Title: Nqo1 (NAD(P)H dehydrogenase [quinone] 1), Rattus norvegicus

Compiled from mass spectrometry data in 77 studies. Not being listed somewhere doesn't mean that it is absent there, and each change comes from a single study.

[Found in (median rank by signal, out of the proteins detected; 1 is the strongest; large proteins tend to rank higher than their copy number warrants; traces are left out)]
- C6 cells	#170 of 1100 (2 studies, 47 to 290)
- bronchoalveolar lavage fluid	#320 of 1100 (1 study)
- oligodendrocyte precursor cells	#600 of 3400 (1 study)
- RCS cells	#600 of 3400 (1 study)
- cardiac fibroblasts	#620 of 2800 (1 study)
- lateral septum	#730 of 3800 (1 study)
- cortical neurons	#820 of 4700 (1 study)
- trigeminal ganglion	#880 of 4800 (1 study)
- cerebellum molecular layer	#960 of 5100 (1 study)
- bone marrow mesenchymal stromal cells	#1200 of 7300 (1 study)
- NR8383 cells	#870 of 3700 (2 studies, 860 to 880)
- lung	#1100 of 5100 (3 studies, 740 to 1400)
- atrial cardiomyocytes	#1000 of 4400 (1 study)
- cultured neuronal cells	#1300 of 6300 (1 study)
- cardiomyocyte-neuron co-culture	#800 of 2500 (1 study)
- spinal cord	#1300 of 5500 (4 studies, 560 to 3700)
- primary hepatocytes	#840 of 2200 (1 study)
- astrocytes	#860 of 2200 (2 studies, 540 to 1200)
- cerebellar white matter	#1400 of 4900 (1 study)
- PC12 cells	#1200 of 3600 (3 studies, 790 to 1700)
- liver microtissues	#600 of 880 (1 study)
- cardiomyocytes	#1200 of 3500 (4 studies, 820 to 1700)
- frontal cortex	#1600 of 5800 (2 studies, 1400 to 1900)
- liver	#1300 of 3300 (12 studies, middle half 900 to 1600)
- medial prefrontal cortex	#1500 of 4500 (1 study)
- neurointermediate lobe of pituitary	#2100 of 7400 (2 studies, 1400 to 2700)
- heart	#1900 of 5300 (4 studies, 1500 to 2200)
- heart left ventricle	#1700 of 3300 (2 studies, 1400 to 1900)
- brain	#1700 of 3200 (6 studies, 1400 to 2700)
- hippocampus	#2000 of 4800 (7 studies, 1400 to 2700)
- cerebral cortex	#1900 of 3900 (1 study)
- INS-1 832/13 cells	#1900 of 3200 (1 study)
- nucleus accumbens	#2600 of 5900 (2 studies, 1700 to 3400)
- medial amygdala	#2300 of 4500 (1 study)
- kidney tubules	#2800 of 5900 (1 study)
- right ventricle	#2700 of 5300 (1 study)
- left ventricle	#2900 of 5400 (1 study)
- left atrium	#3000 of 5600 (1 study)
- kidney	#3500 of 6500 (2 studies, 3400 to 3500)
- right atrium	#3300 of 5700 (1 study)
- submandibular gland	#3100 of 4700 (1 study)
- glomerulus	#3700 of 6200 (1 study)
- INS-1E cells	#5100 of 10000 (1 study)

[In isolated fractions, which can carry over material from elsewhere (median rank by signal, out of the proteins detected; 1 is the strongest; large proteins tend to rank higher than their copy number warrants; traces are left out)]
- C6 cells, culture medium	#48 of 630 (1 study)
- cultured neuronal cells, culture medium	#710 of 2900 (1 study)
- L6 myoblasts, membranes	#1100 of 6200 (1 study)
- liver, microsomes	#1300 of 5400 (1 study)
- INS-1E cells, cytoplasm	#2000 of 6800 (1 study)

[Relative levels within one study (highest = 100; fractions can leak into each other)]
- lung 100, brain 30, liver 23, kidney 6, down to spleen 4
- lung 100, kidney 25, testis 8
- angiotumoroids 100, microvascular fragment spheroids 54, tumor cell spheroids 33
- fractions of INS-1E cells: cytoplasm 100, whole 21, membranes 4, nucleus 2

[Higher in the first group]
- angiotumoroid (tumor cells plus microvascular fragments) vs tumor cell spheroid [angiotumoroids of primary rat breast tumor cells co-cultured with adipose-derived microvascular fragments in low-attachment culture vs spheroids of primary rat breast tumor cells grown in low-attachment culture]: 2.6x (n=4)
- angiotumoroid (tumor cells plus microvascular fragments) vs microvascular fragment spheroid [angiotumoroids of primary rat breast tumor cells co-cultured with adipose-derived microvascular fragments in low-attachment culture vs spheroids of rat adipose-derived microvascular fragments grown in low-attachment culture]: 1.8x (n=4)
- hypoxia-ischemia with placebo vs sham surgery [right brain hemisphere of postnatal day 7 Wistar rat pups]: 2.1x (n=12)
- high-dose disulfiram vs control diet [liver of adult male Sprague-Dawley rats fed a standard diet]: 2.4x (n=8)
- bronchopulmonary dysplasia model with vehicle vs sham [lungs of neonatal rats]: 1.7x (n=6)
- Tbx18 transduction vs GFP transduction [neonatal rat ventricular myocytes in culture]: 1.9x (n=5)
- ATG5 knockout vs wild type [rat PC12 cells (total cell lysate)]: 3.7x (n=3)

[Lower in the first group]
- thapsigargin 200 nM (16 h) vs untreated [rat INS-1E insulinoma cells]: 1.6x (n=2)
- thapsigargin 200 nM (24 h) vs untreated [rat INS-1E insulinoma cells]: 1.8x (n=2)
- ZSF1 obese HFpEF vs WKY control [liver of rats]: 1.9x (n=5)

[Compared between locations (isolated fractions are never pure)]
- C6 glioma cells vs astrocytes [Rattus norvegicus]: 1.8x higher (n=11)
- cardiac fibroblasts vs cardiomyocytes [Rattus norvegicus]: 1.7x higher (n=3)
- cytoplasm vs total lysate [Rattus norvegicus INS-1E cells]: 3.2x higher (n=3)
- membrane fraction vs total lysate [Rattus norvegicus INS-1E cells]: 6.1x lower (n=3)
- nucleus vs total lysate [Rattus norvegicus INS-1E cells]: 9.7x lower (n=3)
- kidney vs lung [Rattus norvegicus]: 14x lower (n=8, technical repeats)
- lung vs kidney [Rattus norvegicus]: 3.7x higher (n=4)
- right atrium vs right ventricle [heart tissue of rats]: 1.7x lower (n=3)
- testis vs liver, both fresh frozen [Rattus norvegicus]: 6.4x lower (n=4)